## Triticum aestivum LOC123070589 (Glutaredoxin-dependent peroxiredoxin)

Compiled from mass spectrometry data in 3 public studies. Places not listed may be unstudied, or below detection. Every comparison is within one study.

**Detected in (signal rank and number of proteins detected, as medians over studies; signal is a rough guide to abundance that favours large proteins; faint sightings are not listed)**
• root; rank 200 of 6100 (1 study)
• sourdough (microbial community with Triticum aestivum); rank 300 of 2500 (1 study)
• wheat flour; rank 290 of 1900 (1 study)
• leaf; rank 2800 of 4100 (1 study)